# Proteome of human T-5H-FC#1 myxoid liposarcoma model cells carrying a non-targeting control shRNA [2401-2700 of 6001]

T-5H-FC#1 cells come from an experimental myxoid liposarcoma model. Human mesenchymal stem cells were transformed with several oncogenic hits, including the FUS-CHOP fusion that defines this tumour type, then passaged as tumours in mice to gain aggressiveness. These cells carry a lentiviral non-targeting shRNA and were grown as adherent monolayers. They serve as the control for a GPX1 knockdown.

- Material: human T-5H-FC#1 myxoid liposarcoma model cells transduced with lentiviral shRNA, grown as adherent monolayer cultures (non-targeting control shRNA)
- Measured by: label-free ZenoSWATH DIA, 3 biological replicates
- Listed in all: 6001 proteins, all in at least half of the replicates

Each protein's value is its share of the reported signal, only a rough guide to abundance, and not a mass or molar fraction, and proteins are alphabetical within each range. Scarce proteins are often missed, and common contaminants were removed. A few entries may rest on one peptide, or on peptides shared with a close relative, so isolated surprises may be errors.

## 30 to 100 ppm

| gene name | accession | protein |
| --- | --- | --- |
| AAAS | Q9NRG9 | Aladin |
| AARSD1 | Q9BTE6 | Alanyl-tRNA editing protein Aarsd1 |
| ABCB6 | Q9NP58 | ATP-binding cassette sub-family B member 6 |
| ACACA | Q13085 | Acetyl-CoA carboxylase 1 |
| ACP2 | P11117 | Lysosomal acid phosphatase |
| ACTR10 | Q9NZ32 | Actin-related protein 10 |
| AGPS | O00116 | Alkyldihydroxyacetonephosphate synthase, peroxisomal |
| AGTRAP | Q6RW13 | Type-1 angiotensin II receptor-associated protein |
| AHCTF1 | Q8WYP5 | Protein ELYS |
| ALDH16A1 | Q8IZ83 | Aldehyde dehydrogenase family 16 member A1 |
| AP2A2 | O94973 | AP-2 complex subunit alpha-2 |
| AP3M1 | Q9Y2T2 | AP-3 complex subunit mu-1 |
| AP3S1 | Q92572 | AP-3 complex subunit sigma-1 |
| APPL2 | Q8NEU8 | DCC-interacting protein 13-beta |
| ARHGAP17 | Q68EM7 | Rho GTPase-activating protein 17 |
| ARHGAP29 | Q52LW3 | Rho GTPase-activating protein 29 |
| ARL6IP4 | Q66PJ3 | ADP-ribosylation factor-like protein 6-interacting protein 4 |
| ASL | P04424 | Argininosuccinate lyase |
| ASMTL | O95671 | Probable bifunctional dTTP/UTP pyrophosphatase/methyltransferase protein |
| ATAD1 | Q8NBU5 | Outer mitochondrial transmembrane helix translocase |
| ATAD3A | Q9NVI7 | ATPase family AAA domain-containing protein 3A |
| ATXN2 | Q99700 | Ataxin-2 |
| BAZ1B | Q9UIG0 | Tyrosine-protein kinase BAZ1B |
| BNIP1 | Q12981 | Vesicle transport protein SEC20 |
| BUD31 | P41223 | Protein BUD31 homolog |
| C9orf78 | Q9NZ63 | Splicing factor C9orf78 |
| CBX5 | P45973 | Chromobox protein homolog 5 |
| CCDC22 | O60826 | Coiled-coil domain-containing protein 22 |
| CCDC25 | Q86WR0 | Coiled-coil domain-containing protein 25 |
| CCDC43 | Q96MW1 | Coiled-coil domain-containing protein 43 |
| CD276 | Q5ZPR3 | CD276 antigen |
| CD46 | P15529 | Membrane cofactor protein |
| CDC27 | P30260 | Cell division cycle protein 27 homolog |
| CDC42EP1 | Q00587 | Cdc42 effector protein 1 |
| CDC42EP4 | Q9H3Q1 | Cdc42 effector protein 4 |
| CDIPT | O14735 | CDP-diacylglycerol--inositol 3-phosphatidyltransferase |
| CDK17 | Q00537 | Cyclin-dependent kinase 17 |
| CDK5RAP3 | Q96JB5 | CDK5 regulatory subunit-associated protein 3 |
| CEACAM5 | P06731 | Cell adhesion molecule CEACAM5 |
| CENPU | Q71F23 | Centromere protein U |
| CETN2 | P41208 | Centrin-2 |
| CGGBP1 | Q9UFW8 | CGG triplet repeat-binding protein 1 |
| CHCHD4 | Q8N4Q1 | Mitochondrial intermembrane space import and assembly protein 40 |
| CHD8 | Q9HCK8 | Chromodomain-helicase-DNA-binding protein 8 |
| CHERP | Q8IWX8 | Calcium homeostasis endoplasmic reticulum protein |
| CIP2A | Q8TCG1 | Protein CIP2A |
| CKS1B | P61024 | Cyclin-dependent kinases regulatory subunit 1 |
| CLASP1 | Q7Z460 | CLIP-associating protein 1 |
| CLPP | Q16740 | ATP-dependent Clp protease proteolytic subunit, mitochondrial |
| CLPX | O76031 | ATP-dependent clpX-like chaperone, mitochondrial |
| CMTR1 | Q8N1G2 | Cap-specific mRNA (nucleoside-2'-O-)-methyltransferase 1 |
| CNOT3 | O75175 | CCR4-NOT transcription complex subunit 3 |
| COL1A2 | P08123 | Collagen alpha-2(I) chain |
| COPS7A | Q9UBW8 | COP9 signalosome complex subunit 7a |
| COX7A2L | O14548 | Cytochrome c oxidase subunit 7A2-like, mitochondrial |
| CTBP2 | P56545 | C-terminal-binding protein 2 |
| CTR9 | Q6PD62 | RNA polymerase-associated protein CTR9 homolog |
| CTTNBP2NL | Q9P2B4 | CTTNBP2 N-terminal-like protein |
| CUL2 | Q13617 | Cullin-2 |
| CUL3 | Q13618 | Cullin-3 |
| CUSTOS | Q96C57 | Protein CUSTOS |
| CYB5R1 | Q9UHQ9 | NADH-cytochrome b5 reductase 1 |
| DDX58 | DDX58 |  |
| DHX16 | O60231 | Pre-mRNA-splicing factor ATP-dependent RNA helicase DHX16 |
| DHX8 | Q14562 | ATP-dependent RNA helicase DHX8 |
| DLG1 | Q12959 | Disks large homolog 1 |
| DNAAF10 | Q96MX6 | Dynein axonemal assembly factor 10 |
| DNAAF5 | Q86Y56 | Dynein axonemal assembly factor 5 |
| DPM1 | O60762 | Dolichol-phosphate mannosyltransferase subunit 1 |
| DYNC2H1 | Q8NCM8 | Cytoplasmic dynein 2 heavy chain 1 |
| DYNLRB1 | Q9NP97 | Dynein light chain roadblock-type 1 |
| ECI1 | P42126 | Enoyl-CoA delta isomerase 1, mitochondrial |
| ECPAS | Q5VYK3 | Proteasome adapter and scaffold protein ECM29 |
| EMC2 | Q15006 | ER membrane protein complex subunit 2 |
| ERC1 | Q8IUD2 | ELKS/Rab6-interacting/CAST family member 1 |
| ERLIN2 | O94905 | Erlin-2 |
| ESF1 | Q9H501 | ESF1 homolog |
| EXOSC10 | Q01780 | Exosome complex component 10 |
| FADS2 | O95864 | Acyl-CoA 6-desaturase |
| FAH | P16930 | Fumarylacetoacetase |
| FAHD2A | Q96GK7 | Oxaloacetate tautomerase FAHD2A, mitochondrial |
| FAM91A1 | Q658Y4 | Protein FAM91A1 |
| FHL1 | Q13642 | Four and a half LIM domains protein 1 |
| FKBP14 | Q9NWM8 | Peptidyl-prolyl cis-trans isomerase FKBP14 |
| FLYWCH2 | Q96CP2 | FLYWCH family member 2 |
| FUT8 | Q9BYC5 | Alpha-(1,6)-fucosyltransferase |
| GAPVD1 | Q14C86 | GTPase-activating protein and VPS9 domain-containing protein 1 |
| GATB | O75879 | Glutamyl-tRNA(Gln) amidotransferase subunit B, mitochondrial |
| GBF1 | Q92538 | Golgi-specific brefeldin A-resistance guanine nucleotide exchange factor 1 |
| GET4 | Q7L5D6 | Golgi to ER traffic protein 4 homolog |
| GINS3 | Q9BRX5 | DNA replication complex GINS protein PSF3 |
| GINS4 | Q9BRT9 | DNA replication complex GINS protein SLD5 |
| GLG1 | Q92896 | Golgi apparatus protein 1 |
| GNL2 | Q13823 | Nucleolar GTP-binding protein 2 |
| GOLGA2 | Q08379 | Golgin subfamily A member 2 |
| GPHN | Q9NQX3 | Gephyrin |
| GPKOW | Q92917 | G-patch domain and KOW motifs-containing protein |
| GTF2F1 | P35269 | General transcription factor IIF subunit 1 |
| GTF3C1 | Q12789 | General transcription factor 3C polypeptide 1 |
| HAUS3 | Q68CZ6 | HAUS augmin-like complex subunit 3 |
| HDHD2 | Q9H0R4 | Haloacid dehalogenase-like hydrolase domain-containing protein 2 |
| HECTD1 | Q9ULT8 | E3 ubiquitin-protein ligase HECTD1 |
| HIBCH | Q6NVY1 | 3-hydroxyisobutyryl-CoA hydrolase, mitochondrial |
| ID1 | P41134 | DNA-binding protein inhibitor ID-1 |
| INHBA | P08476 | Inhibin beta A chain |
| JAGN1 | Q8N5M9 | Protein jagunal homolog 1 |
| JUND | P17535 | Transcription factor JunD |
| KCTD10 | Q9H3F6 | BTB/POZ domain-containing adapter for CUL3-mediated RhoA degradation protein 3 |
| KLC2 | Q9H0B6 | Kinesin light chain 2 |
| KTN1 | Q86UP2 | Kinectin |
| LAMTOR1 | Q6IAA8 | Ragulator complex protein LAMTOR1 |
| LARP4B | Q92615 | La-related protein 4B |
| LDHAL6B | Q9BYZ2 | L-lactate dehydrogenase A-like 6B |
| LDLR | P01130 | Low-density lipoprotein receptor |
| LMAN2L | Q9H0V9 | VIP36-like protein |
| LMCD1 | Q9NZU5 | LIM and cysteine-rich domains protein 1 |
| LOX | P28300 | Protein-lysine 6-oxidase |
| LPXN | O60711 | Leupaxin |
| LSM14B | Q9BX40 | Protein LSM14 homolog B |
| LTN1 | O94822 | E3 ubiquitin-protein ligase listerin |
| MAPK14 | Q16539 | Mitogen-activated protein kinase 14 |
| MAPK3 | P27361 | Mitogen-activated protein kinase 3 |
| MCCC2 | Q9HCC0 | Methylcrotonoyl-CoA carboxylase beta chain, mitochondrial |
| MEAK7 | Q6P9B6 | MTOR-associated protein MEAK7 |
| MEMO1 | Q9Y316 | Protein MEMO1 |
| MGAT2 | Q10469 | Alpha-1,6-mannosyl-glycoprotein 2-beta-N-acetylglucosaminyltransferase |
| MINPP1 | Q9UNW1 | Multiple inositol polyphosphate phosphatase 1 |
| MMS19 | Q96T76 | MMS19 nucleotide excision repair protein homolog |
| MRPL22 | Q9NWU5 | Large ribosomal subunit protein uL22m |
| MRPL47 | Q9HD33 | Large ribosomal subunit protein uL29m |
| MRPL53 | Q96EL3 | Large ribosomal subunit protein mL53 |
| MRPL55 | Q7Z7F7 | Large ribosomal subunit protein mL55 |
| MRPL9 | Q9BYD2 | Large ribosomal subunit protein bL9m |
| MRPS22 | P82650 | Small ribosomal subunit protein mS22 |
| MRPS24 | Q96EL2 | Small ribosomal subunit protein uS3m |
| MRPS25 | P82663 | Small ribosomal subunit protein mS25 |
| MRPS26 | Q9BYN8 | Small ribosomal subunit protein mS26 |
| MRPS30 | Q9NP92 | Large ribosomal subunit protein mL65 |
| MRPS5 | P82675 | Small ribosomal subunit protein uS5m |
| MRPS6 | P82932 | Small ribosomal subunit protein bS6m |
| MRPS7 | Q9Y2R9 | Small ribosomal subunit protein uS7m |
| MSRB3 | Q8IXL7 | Methionine-R-sulfoxide reductase B3 |
| MT-CO1 | P00395 | Cytochrome c oxidase subunit 1 |
| MXRA7 | P84157 | Matrix-remodeling-associated protein 7 |
| NAA10 | P41227 | N-alpha-acetyltransferase 10 |
| NACC1 | Q96RE7 | Nucleus accumbens-associated protein 1 |
| NAPG | Q99747 | Gamma-soluble NSF attachment protein |
| NBN | O60934 | Nibrin |
| NCOA5 | Q9HCD5 | Nuclear receptor coactivator 5 |
| NCOR1 | O75376 | Nuclear receptor corepressor 1 |
| NDC80 | O14777 | Kinetochore protein NDC80 homolog |
| NDUFA5 | Q16718 | NADH dehydrogenase [ubiquinone] 1 alpha subcomplex subunit 5 |
| NDUFAF2 | Q8N183 | NADH dehydrogenase [ubiquinone] 1 alpha subcomplex assembly factor 2 |
| NDUFB9 | Q9Y6M9 | NADH dehydrogenase [ubiquinone] 1 beta subcomplex subunit 9 |
| NDUFC2 | O95298 | NADH dehydrogenase [ubiquinone] 1 subunit C2 |
| NDUFS3 | O75489 | NADH dehydrogenase [ubiquinone] iron-sulfur protein 3, mitochondrial |
| NECAP1 | Q8NC96 | Adaptin ear-binding coat-associated protein 1 |
| NECAP2 | Q9NVZ3 | Adaptin ear-binding coat-associated protein 2 |
| NEMF | O60524 | Ribosome quality control complex subunit NEMF |
| NFU1 | Q9UMS0 | NFU1 iron-sulfur cluster scaffold homolog, mitochondrial |
| NHLRC2 | Q8NBF2 | NHL repeat-containing protein 2 |
| NMD3 | Q96D46 | 60S ribosomal export protein NMD3 |
| NMES1 | Q9C002 | Normal mucosa of esophagus-specific gene 1 protein |
| NNT | Q13423 | NAD(P) transhydrogenase, mitochondrial |
| NOL7 | Q9UMY1 | U3 small nucleolar RNA-associated protein NOL7 |
| NRBP1 | Q9UHY1 | Nuclear receptor-binding protein |
| NUDT3 | O95989 | Diphosphoinositol polyphosphate phosphohydrolase 1 |
| NUP88 | Q99567 | Nuclear pore complex protein Nup88 |
| NXF1 | Q9UBU9 | Nuclear RNA export factor 1 |
| OAS2 | P29728 | 2'-5'-oligoadenylate synthase 2 |
| OGT | O15294 | UDP-N-acetylglucosamine--peptide N-acetylglucosaminyltransferase 110 kDa subunit |
| OSGEP | Q9NPF4 | tRNA N6-adenosine threonylcarbamoyltransferase |
| PAAF1 | Q9BRP4 | Proteasomal ATPase-associated factor 1 |
| PAF1 | Q8N7H5 | RNA polymerase II-associated factor 1 homolog |
| PDE12 | Q6L8Q7 | 2',5'-phosphodiesterase 12 |
| PDXDC1 | Q6P996 | Pyridoxal-dependent decarboxylase domain-containing protein 1 |
| PEF1 | Q9UBV8 | Peflin |
| PELP1 | Q8IZL8 | Proline-, glutamic acid- and leucine-rich protein 1 |
| PHLDA2 | Q53GA4 | Pleckstrin homology-like domain family A member 2 |
| PHLDB2 | Q86SQ0 | Pleckstrin homology-like domain family B member 2 |
| PHYKPL | Q8IUZ5 | 5-phosphohydroxy-L-lysine phospho-lyase |
| PI4K2A | Q9BTU6 | Phosphatidylinositol 4-kinase type 2-alpha |
| PIP4K2C | Q8TBX8 | Phosphatidylinositol 5-phosphate 4-kinase type-2 gamma |
| PITHD1 | Q9GZP4 | PITH domain-containing protein 1 |
| PLCB3 | Q01970 | 1-phosphatidylinositol 4,5-bisphosphate phosphodiesterase beta-3 |
| POFUT2 | Q9Y2G5 | GDP-fucose protein O-fucosyltransferase 2 |
| POLR1D | POLR1D |  |
| POP1 | Q99575 | Ribonucleases P/MRP protein subunit POP1 |
| PPCS | Q9HAB8 | Phosphopantothenate--cysteine ligase |
| PPIE | Q9UNP9 | Peptidyl-prolyl cis-trans isomerase E |
| PPIG | Q13427 | Peptidyl-prolyl cis-trans isomerase G |
| PPM1A | P35813 | Protein phosphatase 1A |
| PPM1F | P49593 | Protein phosphatase 1F |
| PRCP | P42785 | Lysosomal Pro-X carboxypeptidase |
| PRKAB1 | Q9Y478 | 5'-AMP-activated protein kinase subunit beta-1 |
| PRKAG2 | Q9UGJ0 | 5'-AMP-activated protein kinase subunit gamma-2 |
| PRKRA | O75569 | Interferon-inducible double-stranded RNA-dependent protein kinase activator A |
| PTCD3 | Q96EY7 | Small ribosomal subunit protein mS39 |
| PTPN9 | P43378 | Tyrosine-protein phosphatase non-receptor type 9 |
| PUM1 | Q14671 | Pumilio homolog 1 |
| PURB | Q96QR8 | Transcriptional regulator protein Pur-beta |
| PYGM | P11217 | Glycogen phosphorylase, muscle form |
| QTRT1 | Q9BXR0 | Queuine tRNA-ribosyltransferase catalytic subunit 1 |
| RAB27A | P51159 | Ras-related protein Rab-27A |
| RAB32 | Q13637 | Ras-related protein Rab-32 |
| RAB3GAP1 | Q15042 | Rab3 GTPase-activating protein catalytic subunit |
| RAB5B | P61020 | Ras-related protein Rab-5B |
| RABL6 | Q3YEC7 | Rab-like protein 6 |
| RACGAP1 | Q9H0H5 | Rac GTPase-activating protein 1 |
| RALA | P11233 | Ras-related protein Ral-A |
| RALYL | Q86SE5 | RNA-binding Raly-like protein |
| RANBP2 | P49792 | E3 SUMO-protein ligase RanBP2 |
| RAP2B | P61225 | Ras-related protein Rap-2b |
| RBIS | Q8N0T1 | Ribosomal biogenesis factor |
| RBM22 | Q9NW64 | Pre-mRNA-splicing factor RBM22 |
| RBM26 | Q5T8P6 | RNA-binding protein 26 |
| RBM4 | Q9BWF3 | RNA-binding protein 4 |
| RFK | Q969G6 | Riboflavin kinase |
| RFTN1 | Q14699 | Raftlin |
| RIDA | P52758 | 2-iminobutanoate/2-iminopropanoate deaminase |
| RMDN1 | Q96DB5 | Regulator of microtubule dynamics protein 1 |
| RNASEH2C | Q8TDP1 | Ribonuclease H2 subunit C |
| RNF2 | Q99496 | E3 ubiquitin-protein ligase RING2 |
| RNF40 | O75150 | E3 ubiquitin-protein ligase BRE1B |
| RPAP3 | Q9H6T3 | RNA polymerase II-associated protein 3 |
| RPP14 | O95059 | Ribonuclease P protein subunit p14 |
| RRAS2 | P62070 | Ras-related protein R-Ras2 |
| RWDD4 | Q6NW29 | RWD domain-containing protein 4 |
| SAP130 | Q9H0E3 | Histone deacetylase complex subunit SAP130 |
| SCAF8 | Q9UPN6 | SR-related and CTD-associated factor 8 |
| SCRIB | SCRIB |  |
| SCYL1 | Q96KG9 | N-terminal kinase-like protein |
| SEH1L | Q96EE3 | Nucleoporin SEH1 |
| SEPTIN6 | Q14141 | Septin-6 |
| SERPINB8 | P50452 | Serpin B8 |
| SERPINB9 | P50453 | Serpin B9 |
| SHC1 | P29353 | SHC-transforming protein 1 |
| SHCBP1 | Q8NEM2 | SHC SH2 domain-binding protein 1 |
| SLC23A3 | Q6PIS1 | Solute carrier family 23 member 3 |
| SLC25A12 | O75746 | Electrogenic aspartate/glutamate antiporter SLC25A12, mitochondrial |
| SLC9A3R2 | SLC9A3R2 |  |
| SLFN5 | Q08AF3 | Schlafen family member 5 |
| SMARCC2 | Q8TAQ2 | SWI/SNF complex subunit SMARCC2 |
| SMG9 | Q9H0W8 | Nonsense-mediated mRNA decay factor SMG9 |
| SMU1 | Q2TAY7 | WD40 repeat-containing protein SMU1 |
| SMYD4 | Q8IYR2 | Protein-lysine N-methyltransferase SMYD4 |
| SNW1 | Q13573 | SNW domain-containing protein 1 |
| SNX5 | Q9Y5X3 | Sorting nexin-5 |
| SON | P18583 | Protein SON |
| SPATS2L | Q9NUQ6 | SPATS2-like protein |
| SPC24 | Q8NBT2 | Kinetochore protein Spc24 |
| SQOR | Q9Y6N5 | Sulfide:quinone oxidoreductase, mitochondrial |
| STK39 | Q9UEW8 | STE20/SPS1-related proline-alanine-rich protein kinase |
| STOM | P27105 | Stomatin |
| STRBP | Q96SI9 | Spermatid perinuclear RNA-binding protein |
| STRN | O43815 | Striatin |
| STRN4 | Q9NRL3 | Striatin-4 |
| STUB1 | Q9UNE7 | E3 ubiquitin-protein ligase CHIP |
| SUPT6H | Q7KZ85 | Transcription elongation factor SPT6 |
| SYNJ2BP | P57105 | Synaptojanin-2-binding protein |
| TACC1 | O75410 | Transforming acidic coiled-coil-containing protein 1 |
| TATDN1 | Q6P1N9 | Deoxyribonuclease TATDN1 |
| TBC1D23 | Q9NUY8 | TBC1 domain family member 23 |
| TBCC | Q15814 | Tubulin-specific chaperone C |
| TBRG4 | Q969Z0 | FAST kinase domain-containing protein 4 |
| TELO2 | Q9Y4R8 | Telomere length regulation protein TEL2 homolog |
| TGFB1I1 | O43294 | Transforming growth factor beta-1-induced transcript 1 protein |
| TGFBI | Q15582 | Transforming growth factor-beta-induced protein ig-h3 |
| TIA1 | P31483 | Cytotoxic granule associated RNA binding protein TIA1 |
| TMEM106B | Q9NUM4 | Transmembrane protein 106B |
| TMEM230 | Q96A57 | Transmembrane protein 230 |
| TOE1 | Q96GM8 | Target of EGR1 protein 1 |
| TPMT | P51580 | Thiopurine S-methyltransferase |
| TPRKB | Q9Y3C4 | EKC/KEOPS complex subunit TPRKB |
| TSC22D1 | Q15714 | TSC22 domain family protein 1 |
| TTC27 | Q6P3X3 | Tetratricopeptide repeat protein 27 |
| TTC4 | O95801 | Tetratricopeptide repeat protein 4 |
| TYMS | P04818 | Thymidylate synthase |
| UHRF1 | Q96T88 | E3 ubiquitin-protein ligase UHRF1 |
| UNC45A | Q9H3U1 | Protein unc-45 homolog A |
| USP39 | Q53GS9 | Ubiquitin carboxyl-terminal hydrolase 39 |
| UTP20 | O75691 | Small subunit processome component 20 homolog |
| VRK1 | Q99986 | Serine/threonine-protein kinase VRK1 |
| WASHC3 | Q9Y3C0 | WASH complex subunit 3 |
| WDR26 | Q9H7D7 | WD repeat-containing protein 26 |
| WDR44 | Q5JSH3 | WD repeat-containing protein 44 |
| WDR5 | P61964 | WD repeat-containing protein 5 |
| XPO4 | Q9C0E2 | Exportin-4 |
| YEATS2 | Q9ULM3 | YEATS domain-containing protein 2 |
| YIF1A | O95070 | Protein YIF1A |
| YIPF5 | Q969M3 | Protein YIPF5 |
| YLPM1 | P49750 | YLP motif-containing protein 1 |
| ZC3H11A | O75152 | Zinc finger CCCH domain-containing protein 11A |
| ZC3H18 | Q86VM9 | Zinc finger CCCH domain-containing protein 18 |
| ZFR | Q96KR1 | Zinc finger RNA-binding protein |
| ZMAT2 | Q96NC0 | Zinc finger matrin-type protein 2 |
| ZNF326 | Q5BKZ1 | DBIRD complex subunit ZNF326 |
| ZNF622 | Q969S3 | Cytoplasmic 60S subunit biogenesis factor ZNF622 |
| ZNF638 | Q14966 | Zinc finger protein 638 |
| ZNF658 | Q5TYW1 | Zinc finger protein 658 |